## Cacna2d2 (Voltage-dependent calcium channel subunit alpha-2/delta-2), Mus musculus

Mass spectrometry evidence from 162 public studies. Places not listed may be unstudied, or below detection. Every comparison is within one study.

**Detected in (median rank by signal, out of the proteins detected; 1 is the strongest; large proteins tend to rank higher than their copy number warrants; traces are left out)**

- thalamus  rank 710 of 8800 (1 study)
- Purkinje cells  rank 440 of 2600 (1 study)
- podocytes  rank 600 of 3500 (1 study)
- cerebrospinal fluid  rank 470 of 1800 (5 studies, 300 to 620)
- kidney glomerulus  rank 1100 of 8800 (1 study)
- striatum  rank 1100 of 5700 (7 studies, 680 to 3000)
- ventral tegmental area  rank 830 of 3200 (1 study)
- hypothalamus  rank 950 of 3900 (9 studies, middle half 840 to 1100)
- frontal cortex  rank 1100 of 5400 (2 studies, 1000 to 1200)
- neural retina  rank 1200 of 6200 (2 studies, 1200 to 1300)
- brainstem  rank 1200 of 5000 (2 studies, 1100 to 1200)
- cerebellum  rank 1100 of 3600 (11 studies, middle half 650 to 1300)
- primary neurons  rank 1800 of 9200 (1 study)
- brain  rank 1500 of 5800 (35 studies, middle half 1100 to 2000)
- retina  rank 1300 of 3800 (14 studies, middle half 1200 to 1800)
- nucleus accumbens  rank 1400 of 3400 (2 studies, 920 to 1900)
- medial forebrain bundle  rank 940 of 1500 (1 study)
- right atrium  rank 1800 of 5500 (2 studies, 1300 to 2300)
- astrocytes  rank 1900 of 6200 (1 study)
- forebrain  rank 2300 of 7600 (1 study)
- prefrontal cortex  rank 2100 of 5600 (4 studies, 1800 to 2600)
- spinal cord  rank 2100 of 5300 (2 studies, 1600 to 2500)
- cerebral cortex  rank 2300 of 6600 (9 studies, middle half 1500 to 3500)
- glomerulus  rank 2500 of 7400 (2 studies, 2100 to 2800)
- skeletal muscle  rank 2100 of 4600 (3 studies, 770 to 5000)
- cardiac outflow tract  rank 2400 of 6200 (1 study)
- mixed forebrain culture  rank 1900 of 3300 (1 study)
- hippocampal neurons  rank 3000 of 8000 (1 study)
- hippocampus  rank 2500 of 5000 (27 studies, middle half 1900 to 3000)
- midbrain  rank 2600 of 5100 (1 study)
- muscle  rank 2200 of 3500 (1 study)
- circle of Willis  rank 2400 of 4000 (1 study)
- cortex  rank 2900 of 5400 (2 studies, 2000 to 3900)
- cortical neurons  rank 3300 of 6900 (3 studies, 880 to 4500)
- liver  rank 4200 of 8600 (3 studies, 2600 to 5700)
- kidney  rank 4600 of 11000 (1 study)
- colon  rank 4200 of 8800 (1 study)
- stomach  rank 4100 of 7700 (1 study)
- heart left ventricle  rank 3500 of 5100 (1 study)
- brain endothelial cells  rank 4300 of 7200 (1 study)
- embryo head  rank 4500 of 7400 (1 study)
- glomeruli  rank 5500 of 9700 (1 study)

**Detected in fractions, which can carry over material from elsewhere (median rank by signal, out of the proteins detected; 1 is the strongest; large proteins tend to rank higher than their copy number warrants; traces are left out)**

- brain, membranes  rank 370 of 3900 (3 studies, 340 to 950)
- striatum synaptosomes, synaptosomes  rank 360 of 2500 (1 study)
- hippocampus, autophagic vesicles  rank 360 of 1800 (1 study)
- cerebellum, synaptic membranes  rank 480 of 3000 (1 study)
- retina, membranes  rank 580 of 4200 (1 study)
- striatum, synaptosomes  rank 850 of 7800 (1 study)
- cerebral cortex, synaptoneurosomes  rank 980 of 8600 (1 study)
- brain, extracellular vesicles  rank 470 of 1700 (2 studies, 330 to 610)
- spinal cord, insoluble fraction  rank 710 of 3800 (1 study)
- brain, synaptosomes  rank 530 of 1800 (1 study)
- inferior colliculus, synaptosome-enriched P2 fraction  rank 1100 of 4700 (1 study)
- hippocampus, synaptosomes  rank 1400 of 5000 (3 studies, 1100 to 2100)
- cerebral cortex, synaptosomes  rank 1700 of 6400 (2 studies, 1200 to 2200)

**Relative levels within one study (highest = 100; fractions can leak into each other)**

- right atrium 100, left atrium 1, left ventricle 1
- podocytes 100
- brain 100, kidney 14, liver 13
- cerebellum 100, cerebral cortex 33, hippocampus 28
- brain 100, liver 20, kidney 16
- brain 100, stomach 15
- dorsal spinal cord 100, sciatic nerve 8, dorsal root ganglion 4
- cerebellum 100, septum 70, tectum 70, striatum 63, down to hippocampus 19

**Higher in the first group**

- postnatal day 5 vs day 2 [oocytes isolated from mouse ovaries]: quantified only in P5 (n=6)
- rd10 retinal degeneration vs wild type [retinas of young adult C57BL/6J mice raised in the dark until P28 then in cyclic light]: 1.5× (n=6)

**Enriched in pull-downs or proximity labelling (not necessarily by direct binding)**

- light irradiation (100 mA) vs no light [biotin-labeled proteins enriched from mouse cerebellum after in vivo photo-proximity labeling with GRID2 nanobody Nb381-DBF and labeling reagent 1]: 7× (n=2)
- light irradiation (50 mA) vs no light [biotin-labeled proteins enriched from mouse cerebellum after in vivo photo-proximity labeling with GRID2 nanobody Nb381-DBF and labeling reagent 1]: 3.6× (n=2)
- light irradiation (100 mA) vs no light [biotin-labeled proteins enriched from mouse cerebellum after in vivo photo-proximity labeling with GRID2 nanobody Nb381-DBF and labeling reagent 2]: 20× (n=2)
- light irradiation (50 mA) vs 0 mA [biotin-labeled proteins enriched from mouse cerebellum after in vivo photo-proximity labeling with GRID2 nanobody Nb381-DBF and labeling reagent 2]: 18× (n=2); this study has 3 more such comparisons

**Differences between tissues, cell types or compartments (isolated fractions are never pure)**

- brain capillary fraction vs whole brain lysate [Mus musculus]: 4.2× lower (n=4)
- isolated brain endothelial cells vs full brain tissue [Mus musculus]: 8.9× lower (n=4)
- cerebellum vs hippocampus, males [Mus musculus synaptic membranes]: 4.4× higher (n=4)
- cerebellum vs frontal cortex [Mus musculus]: 3.2× higher (n=8)
- dorsal spinal cord vs dorsal root ganglia [Mus musculus]: 26× higher (n=6)
- cranial vs spinal motor neurons, both untreated at 0 h [Mus musculus]: 1.8× higher (n=2)
- kidney vs brain [Mus musculus]: 7× lower (n=2)
- kidney vs brain [Mus musculus]: 6.2× lower (n=2)
- liver vs brain [Mus musculus]: 8× lower (n=2)
- liver vs brain [Mus musculus]: 5.1× lower (n=2)
- podocytes vs endothelial cells [Mus musculus]: quantified only in podocyte (n=5)